# Neurospora crassa NCU00553 Rho GTPase activator [Q7SF96]

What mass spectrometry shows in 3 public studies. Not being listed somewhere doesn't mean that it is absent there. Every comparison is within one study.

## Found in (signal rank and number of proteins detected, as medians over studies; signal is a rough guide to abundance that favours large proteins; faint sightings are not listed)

- mycelium	no. 2000 of 3600 (1 study)
- conidia	no. 2100 of 3600 (1 study)
- cultured cells	no. 2000 of 3200 (2 studies, 1600 to 2500)